Title: ZMO1232 – Glycosyl transferase group 1, Zymomonas mobilis

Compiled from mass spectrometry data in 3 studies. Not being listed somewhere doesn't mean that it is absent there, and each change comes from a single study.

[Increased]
cellobiose-adapted growth vs glucose growth — cell pellets of Zymomonas mobilis ZM4 expressing Caulobacter crescentus glycosyl hydrolase GH3 — 1.6x (n=3)

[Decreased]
aerobic vs anaerobic growth, rich medium, stationary phase — Zymomonas mobilis ZM4 cells grown in rich medium with glucose — 1.8x (n=3)
100% hydrolysate vs minimal medium — Zymomonas mobilis ZM4 cultures grown anaerobically — 1.5x (n=3)